# Bacteroides thetaiotaomicron BT_1811 MerR HTH family regulatory protein

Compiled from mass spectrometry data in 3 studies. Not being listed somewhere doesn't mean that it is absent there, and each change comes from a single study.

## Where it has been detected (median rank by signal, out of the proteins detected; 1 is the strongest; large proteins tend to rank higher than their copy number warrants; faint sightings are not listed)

cultured cells (Bacteroides thetaiotaomicron with Agathobacter rectalis) | #280 of 2000 (1 study)
cultured cells | #610 of 2000 (3 studies, 390 to 830)

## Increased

BT1221 (G6PDH) deletion vs wild type [whole cells of Bacteroides thetaiotaomicron VPI-5482]: 3.5x (n=6)
rokA (glucokinase) deletion vs wild type [whole cells of Bacteroides thetaiotaomicron VPI-5482]: 2x (n=5)